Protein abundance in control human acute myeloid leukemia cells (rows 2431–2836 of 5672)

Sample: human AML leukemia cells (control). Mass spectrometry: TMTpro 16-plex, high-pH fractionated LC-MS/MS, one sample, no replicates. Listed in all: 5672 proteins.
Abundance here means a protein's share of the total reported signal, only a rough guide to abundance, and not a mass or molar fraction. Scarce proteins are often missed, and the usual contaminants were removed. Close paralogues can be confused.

SRSF1 (Serine/arginine-rich splicing factor 1): 110 ppm; TRPV2 (Transient receptor potential cation channel subfamily V member 2): 110 ppm; ZFP36L2 (mRNA decay activator protein ZFP36L2): 110 ppm; MTAP (S-methyl-5'-thioadenosine phosphorylase): 110 ppm; FABP5 (Fatty acid-binding protein 5): 110 ppm; PHYH (Phytanoyl-CoA dioxygenase, peroxisomal): 110 ppm; DCTPP1 (dCTP pyrophosphatase 1): 110 ppm; SEH1L (Nucleoporin SEH1): 110 ppm.
HNRNPA0 (Heterogeneous nuclear ribonucleoprotein A0): 110 ppm; CCNA2 (Cyclin-A2): 110 ppm; GAR1 (H/ACA ribonucleoprotein complex subunit 1): 110 ppm; STAM (Signal transducing adapter molecule 1): 110 ppm; RELA (Transcription factor p65): 110 ppm; Q8NA80 (cDNA FLJ35762 fis, clone TESTI2004793, moderately similar to Homo sapiens NY-REN-2 antigen mRNA): 110 ppm; MEF2D (Myocyte-specific enhancer factor 2D): 110 ppm; MLKL (Mixed lineage kinase domain-like protein): 110 ppm.
OAT (Ornithine aminotransferase, mitochondrial): 110 ppm; A0A384NKJ3 (Epididymis secretory sperm binding protein): 110 ppm; IPO8 (Importin-8): 110 ppm; RPP40 (Ribonuclease P protein subunit p40): 110 ppm; PITPNA (Phosphatidylinositol transfer protein alpha isoform): 110 ppm; AKAP8 (A-kinase anchor protein 8): 110 ppm; SIRPA (Tyrosine-protein phosphatase non-receptor type substrate 1): 110 ppm; PCYT2 (Ethanolamine-phosphate cytidylyltransferase): 110 ppm.
HEL117 (Epididymis luminal protein 117): 110 ppm; B0FTY2 (NudC-like protein): 110 ppm; PCCB (Propionyl-CoA carboxylase beta chain, mitochondrial): 110 ppm; PLAU (Urokinase-type plasminogen activator): 110 ppm; GBA (Glucosylceramidase): 110 ppm; SPR (Sepiapterin reductase): 110 ppm; SGPL1 (Sphingosine-1-phosphate lyase 1): 110 ppm; PPAN-P2RY11 (HCG2039996): 110 ppm.
B4DHW9 (4'-phosphopantetheine phosphatase): 110 ppm; PIGT (GPI transamidase component PIG-T): 110 ppm; CDK2 (Cyclin-dependent kinase 2): 110 ppm; ATP2A3 (Sarcoplasmic/endoplasmic reticulum calcium ATPase 3): 110 ppm; SAP130 (Histone deacetylase complex subunit SAP130): 110 ppm; HS1BP3 (HCLS1-binding protein 3): 110 ppm; EGLN1 (Hypoxia-inducible factor prolyl hydroxylase 2): 110 ppm; SAMD4B (Protein Smaug homolog 2): 110 ppm.
PTBP3 (Polypyrimidine tract-binding protein 3): 110 ppm; COIL (Coilin): 110 ppm; GATM (Glycine amidinotransferase): 110 ppm; PPM1A (Protein-serine/threonine phosphatase): 110 ppm; SMG7 (Nonsense-mediated mRNA decay factor SMG7): 110 ppm; NUDT1 (Oxidized purine nucleoside triphosphate hydrolase): 110 ppm; FAM120B (Constitutive coactivator of peroxisome proliferator-activated receptor gamma): 110 ppm; NCBP3 (Nuclear cap-binding protein subunit 3): 110 ppm.
GALNS (N-acetylgalactosamine-6-sulfatase): 110 ppm; NUBP2 (Cytosolic Fe-S cluster assembly factor NUBP2): 110 ppm; CD4 (T-cell surface glycoprotein CD4): 110 ppm; FIBP (Acidic fibroblast growth factor intracellular-binding protein): 110 ppm; ANKLE2 (Ankyrin repeat and LEM domain-containing protein 2): 110 ppm; WTAP (Pre-mRNA-splicing regulator WTAP): 110 ppm; CFAP20 (Cilia- and flagella-associated protein 20): 110 ppm; ZRANB2 (Zinc finger Ran-binding domain-containing protein 2): 110 ppm.
SDCBP (Syndecan binding protein (Syntenin), isoform CRA_a): 110 ppm; A8K2S1 (Phospholipase A2): 110 ppm; ELOB (Elongin-B): 110 ppm; PIP5K1C (Phosphatidylinositol 4-phosphate 5-kinase type-1 gamma): 110 ppm; POGLUT3 (Protein O-glucosyltransferase 3): 110 ppm; TMEM209 (Transmembrane protein 209): 110 ppm; LNPK (Endoplasmic reticulum junction formation protein lunapark): 110 ppm; PRCC (Papillary renal cell carcinoma isoform 1): 110 ppm.
CPNE8 (Copine-8): 110 ppm; RIOK1 (Serine/threonine-protein kinase RIO1): 110 ppm; PIN4 (Peptidyl-prolyl cis-trans isomerase NIMA-interacting 4): 110 ppm; B4DMI9 (cDNA FLJ55894, highly similar to Discs large homolog 7): 110 ppm; LYZ (Lysozyme C): 110 ppm; RUFY1 (RUN and FYVE domain-containing protein 1): 110 ppm; PHKB (Phosphorylase b kinase regulatory subunit beta): 110 ppm; B2RDT9 (Zinc finger protein 830): 110 ppm.
NPC2 (NPC intracellular cholesterol transporter 2): 110 ppm; ECSIT (Evolutionarily conserved signaling intermediate in Toll pathway, mitochondrial): 110 ppm; WDR82 (WD repeat-containing protein 82): 110 ppm; ADRM1 (Proteasomal ubiquitin receptor ADRM1): 110 ppm; GALK2 (N-acetylgalactosamine kinase): 110 ppm; RABGEF1 (Rab5 GDP/GTP exchange factor): 110 ppm; RPS21 (Small ribosomal subunit protein eS21): 110 ppm; TTC7A (Tetratricopeptide repeat protein 7A): 110 ppm.
KEAP1 (Kelch-like ECH-associated protein 1): 110 ppm; WDR70 (WD repeat-containing protein 70): 110 ppm; NUDT16L1 (Tudor-interacting repair regulator protein): 110 ppm; SLC4A1AP (Kanadaptin): 110 ppm; TGFB1 (Transforming growth factor beta): 110 ppm; ARFGEF2 (Brefeldin A-inhibited guanine nucleotide-exchange protein 2): 110 ppm; NFU1 (NFU1 iron-sulfur cluster scaffold homolog, mitochondrial): 110 ppm; FAM162A (Protein FAM162A): 110 ppm.
NFIC (Nuclear factor 1): 110 ppm; CMPK2 (UMP-CMP kinase 2, mitochondrial): 110 ppm; MAD2L1 (Mitotic spindle assembly checkpoint protein MAD2A): 110 ppm; RPL26 (Large ribosomal subunit protein uL24): 110 ppm; FMR1 (Fragile X messenger ribonucleoprotein 1): 110 ppm; Q53EV2 (DNA polymerase): 110 ppm; DUT (Deoxyuridine 5'-triphosphate nucleotidohydrolase, mitochondrial): 110 ppm; LPCAT2 (Lysophosphatidylcholine acyltransferase 2): 110 ppm.
FHIP2A (FHF complex subunit HOOK interacting protein 2A): 110 ppm; EIF2B4 (Translation initiation factor eIF2B subunit delta): 110 ppm; CAMK2G (Calcium/calmodulin-dependent protein kinase): 110 ppm; FASTKD1 (FAST kinase domain-containing protein 1, mitochondrial): 110 ppm; HNRNPH3 (Heterogeneous nuclear ribonucleoprotein H3): 110 ppm; MGAT1 (Alpha-1,3-mannosyl-glycoprotein 2-beta-N-acetylglucosaminyltransferase): 110 ppm; IDH3B (Isocitrate dehydrogenase [NAD] subunit beta, mitochondrial): 110 ppm; IFI35 (Interferon-induced 35 kDa protein): 110 ppm.
DOCK11 (Dedicator of cytokinesis protein 11): 110 ppm; MRPS30 (Large ribosomal subunit protein mL65): 110 ppm; CDK13 (Cyclin-dependent kinase 13): 110 ppm; PCNT (Pericentrin): 110 ppm; COMMD6 (COMM domain-containing protein 6): 110 ppm; B3KMC8 (cDNA FLJ10695 fis, clone NT2RP3000403, highly similar to WW domain-binding protein 4): 110 ppm; A8K5D5 (cDNA FLJ76832, highly similar to Homo sapiens mitochondrial ribosomal protein L19 (MRPL19), mRNA): 110 ppm; EDEM3 (ER degradation-enhancing alpha-mannosidase-like protein 3): 110 ppm.
MAVS (Mitochondrial antiviral-signaling protein): 110 ppm; FLJ22555 (Uncharacterized protein): 110 ppm; ZMPSTE24 (CAAX prenyl protease 1 homolog): 110 ppm; PDHA1 (Pyruvate dehydrogenase E1 component subunit alpha, somatic form, mitochondrial): 110 ppm; RCL1 (RNA 3'-terminal phosphate cyclase-like protein): 110 ppm; EIF2B2 (Translation initiation factor eIF2B subunit beta): 110 ppm; HPDL (4-hydroxyphenylpyruvate dioxygenase-like protein): 110 ppm; CRK (V-crk sarcoma virus CT10 oncogene-like protein isoform 1): 110 ppm.
TFIP11 (Tuftelin-interacting protein 11): 110 ppm; OSTF1 (Osteoclast-stimulating factor 1): 110 ppm; COQ8A (Atypical kinase COQ8A, mitochondrial): 110 ppm; PHAX (Phosphorylated adapter RNA export protein): 110 ppm; RDH13 (Retinol dehydrogenase 13): 110 ppm; TGS1 (Trimethylguanosine synthase): 110 ppm; PPP3CA (Serine/threonine-protein phosphatase): 110 ppm; PHF8 (Histone lysine demethylase PHF8): 110 ppm.
CWC27 (Spliceosome-associated protein CWC27 homolog): 110 ppm; PML (Protein PML): 110 ppm; CLPTM1L (Lipid scramblase CLPTM1L): 110 ppm; LIMA1 (LIM domain and actin-binding protein 1): 110 ppm; A8K4M5 (Cyclin-T1): 110 ppm; A8K1M4 (Protein MIS12 homolog): 110 ppm; GCFC2 (Intron Large complex component GCFC2): 110 ppm; PRPF38A (Pre-mRNA-splicing factor 38A): 110 ppm.
PEX14 (Peroxisomal membrane protein PEX14): 110 ppm; RTN4 (Reticulon-4): 110 ppm; BAX (Apoptosis regulator BAX): 110 ppm; GNAI3 (Guanine nucleotide-binding protein G(i) subunit alpha-3): 110 ppm; NELFA (Negative elongation factor A): 110 ppm; LSM14B (Protein LSM14 homolog B): 110 ppm; DMAP1 (DNA methyltransferase 1-associated protein 1): 110 ppm; Q59E97 (Galectin): 110 ppm.
ORC4 (Origin recognition complex subunit 4): 110 ppm; REPS1 (RalBP1-associated Eps domain-containing protein 1): 110 ppm; TDP1 (Tyrosyl-DNA phosphodiesterase 1, isoform CRA_a): 110 ppm; MAP2K4 (Dual specificity mitogen-activated protein kinase kinase 4): 110 ppm; DIAPH3 (Protein diaphanous homolog 3): 110 ppm; PUS7L (Pseudouridylate synthase PUS7L): 110 ppm; PREPL (Prolyl endopeptidase-like): 110 ppm; B2RA06 (cDNA, FLJ94643, highly similar to Homo sapiens neutral sphingomyelinase (N-SMase) activation associated factor (NSMAF), mRNA): 110 ppm.
TOMM34 (Mitochondrial import receptor subunit TOM34): 110 ppm; SMARCB1 (SWI/SNF-related matrix-associated actin-dependent regulator of chromatin subfamily B member 1): 110 ppm; NUP85 (Nuclear pore complex protein Nup85): 110 ppm; L3HYPDH (Trans-3-hydroxy-L-proline dehydratase): 110 ppm; SLC7A5 (Large neutral amino acids transporter small subunit 1): 100 ppm; MNDA (Epididymis secretory sperm binding protein): 100 ppm; MAPRE2 (Microtubule-associated protein RP/EB family member 2): 100 ppm; NDUFB10 (NADH dehydrogenase [ubiquinone] 1 beta subcomplex subunit 10): 100 ppm.
EXOSC5 (Exosome complex component RRP46): 100 ppm; IKBKG (Inhibitor of kappa light polypeptide gene enhancer in B-cells, kinase gamma, isoform CRA_b): 100 ppm; NOB1 (RNA-binding protein NOB1): 100 ppm; GOLIM4 (Golgi integral membrane protein 4): 100 ppm; RIMOC1 (RAB7A-interacting MON1-CCZ1 complex subunit 1): 100 ppm; PURA (Transcriptional activator protein Pur-alpha): 100 ppm; HEXA (Beta-N-acetylhexosaminidase): 100 ppm; NCOA2 (Nuclear receptor coactivator 2): 100 ppm.
CPPED1 (Serine/threonine-protein phosphatase CPPED1): 100 ppm; MORC3 (MORC family CW-type zinc finger protein 3): 100 ppm; RAB1A (H.sapiens ras-related Hrab1A protein): 100 ppm; CLNS1A (Methylosome subunit pICln): 100 ppm; DNM1 (Dynamin GTPase): 100 ppm; LRBA (Lipopolysaccharide-responsive and beige-like anchor protein): 100 ppm; HPS6 (BLOC-2 complex member HPS6): 100 ppm; SMG5 (Nonsense-mediated mRNA decay factor SMG5): 100 ppm.
TMX1 (Thioredoxin-related transmembrane protein 1): 100 ppm; SMG8 (Nonsense-mediated mRNA decay factor SMG8): 100 ppm; ADPRS (ADP-ribosylhydrolase ARH3): 100 ppm; TIGAR (Fructose-2,6-bisphosphatase TIGAR): 100 ppm; KNOP1 (Lysine-rich nucleolar protein 1): 100 ppm; CIT (Citron Rho-interacting kinase): 100 ppm; ARL14EP (ARL14 effector protein): 100 ppm; Q59EH3 (Low molecular weight phosphotyrosine protein phosphatase): 100 ppm.
RNASE2 (Non-secretory ribonuclease): 100 ppm; TUT7 (Terminal uridylyltransferase 7): 100 ppm; DDX52 (Probable ATP-dependent RNA helicase DDX52): 100 ppm; PRPF39 (Pre-mRNA-processing factor 39): 100 ppm; HGH1 (Protein HGH1 homolog): 100 ppm; DCAF1 (DDB1- and CUL4-associated factor 1): 100 ppm; MRI1 (Methylthioribose-1-phosphate isomerase): 100 ppm; MTX1 (Metaxin-1): 100 ppm.
BTF3L4 (Transcription factor BTF3 homolog 4): 100 ppm; ALG1 (Chitobiosyldiphosphodolichol beta-mannosyltransferase): 100 ppm; UBXN7 (UBX domain-containing protein 7): 100 ppm; B3KMV8 (cDNA FLJ12766 fis, clone NT2RP2001520, highly similar to Calcium-binding mitochondrial carrier protein Aralar1): 100 ppm; CSTF2T (Cleavage stimulation factor subunit 2 tau variant): 100 ppm; PLXND1 (Plexin-D1): 100 ppm; PC (Pyruvate carboxylase, mitochondrial): 100 ppm; LMBRD2 (G-protein coupled receptor-associated protein LMBRD2): 100 ppm.
UHRF2 (E3 ubiquitin-protein ligase UHRF2): 100 ppm; RMND5A (E3 ubiquitin-protein transferase RMND5A): 100 ppm; PLAUR (Urokinase plasminogen activator surface receptor): 100 ppm; CCDC51 (Mitochondrial potassium channel): 100 ppm; NELFCD (Negative elongation factor C/D): 100 ppm; PPP1CB (Serine/threonine-protein phosphatase PP1-beta catalytic subunit): 100 ppm; ANAPC4 (Anaphase-promoting complex subunit 4): 100 ppm; ANKRD13A (Ankyrin repeat domain-containing protein 13A): 100 ppm.
SSH3 (Protein-serine/threonine phosphatase): 100 ppm; Q59GT1 (I-kappa-B kinase): 100 ppm; AACS (Acetoacetyl-CoA synthetase): 100 ppm; ITGA4 (Integrin alpha-4): 100 ppm; PTPN23 (Tyrosine-protein phosphatase non-receptor type 23): 100 ppm; CHD7 (DNA helicase): 100 ppm; CTPS2 (CTP synthase 2): 100 ppm; SPC18 (Signal peptidase complex catalytic subunit SEC11): 100 ppm.
CCDC86 (Coiled-coil domain-containing protein 86): 100 ppm; NAXD (ATP-dependent (S)-NAD(P)H-hydrate dehydratase): 100 ppm; IRAK4 (Interleukin-1 receptor-associated kinase 4): 100 ppm; ACOT7 (Cytosolic acyl coenzyme A thioester hydrolase): 100 ppm; RFX1 (MHC class II regulatory factor RFX1): 100 ppm; ALCAM (CD166 antigen): 100 ppm; CTBP1 (C-terminal-binding protein 1): 100 ppm; TRMT1 (tRNA (guanine(26)-N(2))-dimethyltransferase): 100 ppm.
UBR7 (Putative E3 ubiquitin-protein ligase UBR7): 100 ppm; SEL1L (Protein sel-1 homolog 1): 100 ppm; EMR2 (Egf-like module containing, mucin-like, hormone receptor-like 2): 100 ppm; RPUSD4 (RNA pseudouridylate synthase domain containing 4, isoform CRA_a): 100 ppm; TTI1 (TELO2-interacting protein 1 homolog): 100 ppm; SPRYD4 (SPRY domain-containing protein 4): 100 ppm; PPIG (Peptidyl-prolyl cis-trans isomerase G): 100 ppm; A8K8N3 (cDNA FLJ78740, highly similar to Homo sapiens sperm associated antigen 5 (SPAG5), mRNA): 100 ppm.
MT1E (Metallothionein-1E): 100 ppm; EIF4E2 (Eukaryotic translation initiation factor 4E type 2): 100 ppm; A0A140VJZ4 (Ubiquitin carboxyl-terminal hydrolase): 100 ppm; NHP2 (H/ACA ribonucleoprotein complex subunit 2): 100 ppm; MRPL40 (Large ribosomal subunit protein mL40): 100 ppm; RIOK2 (Serine/threonine-protein kinase RIO2): 100 ppm; DTX3L (E3 ubiquitin-protein ligase DTX3L): 100 ppm; ARIH1 (E3 ubiquitin-protein ligase ARIH1): 100 ppm.
CDK9 (Cyclin-dependent kinase 9): 100 ppm; HPCAL1 (HPCAL1 protein): 100 ppm; CBX1 (Chromobox protein homolog 1): 100 ppm; STX11 (Syntaxin-11): 100 ppm; E5KNL5 (Endonuclease): 100 ppm; JAG1 (Protein jagged-1): 99 ppm; UTP11 (Probable U3 small nucleolar RNA-associated protein 11): 99 ppm; RPS13 (Small ribosomal subunit protein uS15): 99 ppm.
B2R7M0 (Death domain-associated protein 6): 99 ppm; ALDH5A1 (Succinate-semialdehyde dehydrogenase): 99 ppm; ST3GAL1 (CMP-N-acetylneuraminate-beta-galactosamide-alpha-2,3-sialyltransferase 1): 99 ppm; MFN2 (Mitofusin-2): 99 ppm; RPLP1 (RPLP1 protein): 99 ppm; RPL37A (Large ribosomal subunit protein eL43): 99 ppm; ELP3 (Elongator complex protein 3): 99 ppm; FAM50A (Protein FAM50A): 99 ppm.
USP11 (Ubiquitin carboxyl-terminal hydrolase): 99 ppm; EIF1AD (Probable RNA-binding protein EIF1AD): 99 ppm; SCPEP1 (Retinoid-inducible serine carboxypeptidase): 99 ppm; LAMTOR1 (Ragulator complex protein LAMTOR1): 99 ppm; ISCU (Iron-sulfur cluster assembly enzyme ISCU): 98 ppm; CHCHD3 (MICOS complex subunit MIC19): 98 ppm; HAUS5 (HAUS augmin-like complex subunit 5): 98 ppm; IMP4 (U3 small nucleolar ribonucleoprotein protein IMP4): 98 ppm.
TDG (G/T mismatch-specific thymine DNA glycosylase): 98 ppm; B2R6J3 (cDNA, FLJ92974, highly similar to Homo sapiens methylmalonic aciduria (cobalamin deficiency) type B(MMAB), mRNA): 98 ppm; LAMP2 (Lysosome-associated membrane glycoprotein 2): 98 ppm; B3KTT0 (cDNA FLJ38675 fis, clone IMR322000243, highly similar to Nucleoporin Nup43): 98 ppm; IPO11 (Importin-11): 98 ppm; AKT1 (RAC-alpha serine/threonine-protein kinase): 98 ppm; TEX2 (Testis-expressed protein 2): 98 ppm; INF2 (Inverted formin-2): 98 ppm.
SETD1A (Histone-lysine N-methyltransferase SETD1A): 98 ppm; IKBKB (Inhibitor of nuclear factor kappa-B kinase subunit beta): 97 ppm; NADSYN1 (Glutamine-dependent NAD(+) synthetase): 97 ppm; CMIP (C-Maf-inducing protein): 97 ppm; HACL1 (2-hydroxyacyl-CoA lyase 1): 97 ppm; UBE2M (NEDD8-conjugating enzyme Ubc12): 97 ppm; IQGAP3 (Ras GTPase-activating-like protein IQGAP3): 97 ppm; DCAF7 (DDB1- and CUL4-associated factor 7): 97 ppm.
HEL-S-298 (Prostaglandin reductase 2): 97 ppm; CREB1 (cAMP responsive element binding protein 1): 97 ppm; RNASEH2A (Ribonuclease): 97 ppm; DKFZp686P18130 (Ferrochelatase): 97 ppm; ARID1B (AT-rich interactive domain-containing protein 1B): 97 ppm; TMED5 (Transmembrane emp24 domain-containing protein 5): 97 ppm; A0A1V0E3X9 (Antigen peptide transporter 1): 97 ppm; RANBP9 (Ran-binding protein 9): 97 ppm.
GALK1 (Galactokinase): 97 ppm; MDIG (Bifunctional lysine-specific demethylase and histidyl-hydroxylase): 97 ppm; NENF (Neudesin): 97 ppm; PPP4R3B (Serine/threonine-protein phosphatase 4 regulatory subunit 3B): 96 ppm; BAG4 (BAG family molecular chaperone regulator 4): 96 ppm; RAI1 (Retinoic acid-induced protein 1): 96 ppm; PIK3C3 (Phosphatidylinositol 3-kinase catalytic subunit type 3): 96 ppm; CTCF (Transcriptional repressor CTCF): 96 ppm.
NDUFA4 (Cytochrome c oxidase subunit NDUFA4): 96 ppm; TM9SF2 (Transmembrane 9 superfamily member): 96 ppm; MPI (Mannose-6-phosphate isomerase): 96 ppm; MRS2 (Magnesium transporter MRS2 homolog, mitochondrial): 96 ppm; VPS45 (Vacuolar protein sorting-associated protein 45): 96 ppm; PPP4R2 (Serine/threonine-protein phosphatase 4 regulatory subunit 2): 95 ppm; TTK (Dual specificity protein kinase TTK): 95 ppm; LZIC (Protein LZIC): 95 ppm.
ND5 (NADH-ubiquinone oxidoreductase chain 5): 95 ppm; NT5DC3 (5'-nucleotidase domain-containing protein 3): 95 ppm; RIOK3 (Serine/threonine-protein kinase RIO3): 95 ppm; MRPL43 (39S ribosomal protein L43, mitochondrial): 95 ppm; ATXN7L3B (Ataxin-7-like protein 3B): 95 ppm; PAIP1 (Polyadenylate-binding protein-interacting protein 1): 95 ppm; ERH (Enhancer of rudimentary homolog): 95 ppm; PSMG1 (Proteasome assembly chaperone 1): 95 ppm.
MIF (Epididymis secretory sperm binding protein): 95 ppm; MEF2C (MADS box transcription enhancer factor 2, polypeptide C (Myocyte enhancer factor 2C), isoform CRA_b): 95 ppm; SQSTM1 (Sequestosome-1): 95 ppm; B4DZF6 (cDNA FLJ54206, highly similar to Ubiquilin-4): 95 ppm; UBE2G1 (Ubiquitin-conjugating enzyme E2 G1): 95 ppm; USP19 (Ubiquitin carboxyl-terminal hydrolase 19): 95 ppm; ATM (Serine-protein kinase ATM): 95 ppm; ZNF326 (DBIRD complex subunit ZNF326): 95 ppm.
ARPC5L (Actin-related protein 2/3 complex subunit 5): 95 ppm; PTRH2 (Aminoacyl-tRNA hydrolase): 94 ppm; A8KAH7 (cDNA FLJ75444, highly similar to Homo sapiens protein kinase, cAMP-dependent, regulatory, type II, alpha (PRKAR2A), mRNA): 94 ppm; SUI1 (Eukaryotic translation initiation factor 1, isoform CRA_a): 94 ppm; CSTB (CSTB protein): 94 ppm; MRPS33 (28S ribosomal protein S33, mitochondrial): 94 ppm; RRN3 (RNA polymerase I-specific transcription initiation factor RRN3): 94 ppm; MAP2K1 (Dual-specificity mitogen-activated protein kinase kinase 1): 94 ppm.
COG1 (Conserved oligomeric Golgi complex subunit 1): 94 ppm; CD2BP2 (CD2 antigen (Cytoplasmic tail) binding protein 2, isoform CRA_a): 94 ppm; PCLAF (PCNA-associated factor): 94 ppm; LAT2 (Linker for activation of T-cells family member 2): 94 ppm; B4DG30 (cDNA FLJ58802, highly similar to Muskelin): 94 ppm; QTRT2 (Queuine tRNA-ribosyltransferase accessory subunit 2): 94 ppm; CCDC6 (Coiled-coil domain-containing protein 6): 94 ppm; DOK3 (Docking protein 3): 94 ppm.
FMC1 (Protein FMC1 homolog): 94 ppm; TRMT13 (tRNA:m(4)X modification enzyme TRM13 homolog): 94 ppm; CPNE3 (Copine-3): 94 ppm; CC2D1B (Coiled-coil and C2 domain-containing protein 1B): 94 ppm; B2R841 (Serine/threonine-protein kinase PLK): 94 ppm; POLRMT (DNA-directed RNA polymerase, mitochondrial): 94 ppm; RFC5 (RFC5 protein): 94 ppm; B4DQZ5 (cDNA FLJ51634, highly similar to Integrator complex subunit 2): 94 ppm.
ATP6V0A2 (V-type proton ATPase 116 kDa subunit a 2): 94 ppm; NOCT (Nocturnin): 94 ppm; B4DPC1 (cDNA FLJ51920, highly similar to TATA-box-binding protein): 93 ppm; AKR7A2 (Aflatoxin B1 aldehyde reductase member 2): 93 ppm; DNAJC19 (DnaJ-like protein subfamily C member 19 isoform 1): 93 ppm; MRPL46 (Large ribosomal subunit protein mL46): 93 ppm; COX15 (Heme A synthase COX15): 93 ppm; B2R7R5 (cDNA, FLJ93570, highly similar to Homo sapiens phosphoribosyl pyrophosphate synthetase-associated protein 2 (PRPSAP2), mRNA): 93 ppm.
SELENOH (Selenoprotein H): 93 ppm; RAB14 (Ras-related protein Rab-14): 93 ppm; HVPS41 (Vacuolar protein sorting-associated protein 41 homolog): 93 ppm; LSM4 (U6 snRNA-associated Sm-like protein LSm4): 93 ppm; ZC3HAV1L (Zinc finger CCCH-type antiviral protein 1-like): 93 ppm; NDUFS5 (NADH dehydrogenase [ubiquinone] iron-sulfur protein 5): 93 ppm; Q09LL5 (Arylamine N-acetyltransferase): 93 ppm; DPP7 (Dipeptidyl peptidase 2): 93 ppm.
BUB1B (Mitotic checkpoint serine/threonine-protein kinase BUB1 beta): 93 ppm; A8KA33 (cDNA FLJ76690, highly similar to Homo sapiens neuronal protein isoform a mRNA): 93 ppm; UBR1 (E3 ubiquitin-protein ligase UBR1): 93 ppm; DNCL1 (Dynein light chain): 93 ppm; INTS12 (Integrator complex subunit 12): 92 ppm; ZCCHC3 (Zinc finger CCHC domain-containing protein 3): 92 ppm; RPS26 (40S ribosomal protein S26): 92 ppm; SYNRG (Synergin gamma): 92 ppm.
TOR3A (Epididymis secretory sperm binding protein): 92 ppm; CRACR2A (EF-hand calcium-binding domain-containing protein 4B): 92 ppm; RPL7L1 (Ribosomal protein L7-like 1, isoform CRA_b): 92 ppm; USP13 (Ubiquitin carboxyl-terminal hydrolase 13): 92 ppm; SNUPN (Snurportin-1): 92 ppm; PFDN1 (Prefoldin subunit 1): 92 ppm; ADAP1 (Arf-GAP with dual PH domain-containing protein 1): 92 ppm; SLC2A3 (Solute carrier family 2, facilitated glucose transporter member 3): 92 ppm.
HINT1 (Epididymis secretory sperm binding protein): 92 ppm; B3KNH5 (cDNA FLJ14622 fis, clone NT2RP2000147, highly similar to Adaptor-related protein complex 1 mu-1 subunit): 92 ppm; CCNK (Cyclin-K): 92 ppm; SLFN11 (Schlafen family member 11): 92 ppm; Q6ZMU0 (Delta-aminolevulinic acid dehydratase): 92 ppm; CBFB (Core-binding factor subunit beta): 92 ppm; FAR1 (Fatty acyl-CoA reductase 1): 92 ppm; RAPGEF6 (HCG1981012, isoform CRA_b): 92 ppm.
UBFD1 (Ubiquitin domain-containing protein UBFD1): 91 ppm; NOL9 (Polynucleotide 5'-hydroxyl-kinase NOL9): 91 ppm; Q53EW8 (Sulfurtransferase): 91 ppm; PAK1 (Serine/threonine-protein kinase PAK 1): 91 ppm; XAGE1A (X antigen family member 1): 91 ppm; DKFZp434B079 (Serine/threonine-protein kinase Nek3): 91 ppm; BAG3 (BAG family molecular chaperone regulator 3): 91 ppm; MACROH2A2 (Histone H2A): 91 ppm.
SFXN4 (Sideroflexin-4): 91 ppm; EXOSC6 (Exosome complex component MTR3): 91 ppm; NT5C (5'(3')-deoxyribonucleotidase, cytosolic type): 91 ppm; PWP1 (Periodic tryptophan protein 1 homolog): 91 ppm; MOCS3 (Adenylyltransferase and sulfurtransferase MOCS3): 91 ppm; A0A1U9X8D3 (PPP1R18): 91 ppm; B2R6Z9 (UDP-N-acetylglucosamine--dolichyl-phosphate N-acetylglucosaminephosphotransferase): 91 ppm; WDR77 (Testis tissue sperm-binding protein Li 44a): 91 ppm.
LENG8 (Leukocyte receptor cluster (LRC) member 8, isoform CRA_a): 91 ppm; GINS3 (DNA replication complex GINS protein PSF3): 91 ppm; SDHC (Succinate dehydrogenase cytochrome b560 subunit, mitochondrial): 91 ppm; C2CD5 (C2 domain-containing protein 5): 91 ppm; POLR1F (DNA-directed RNA polymerase I subunit RPA43): 91 ppm; NOSIP (Nitric oxide synthase-interacting protein): 91 ppm.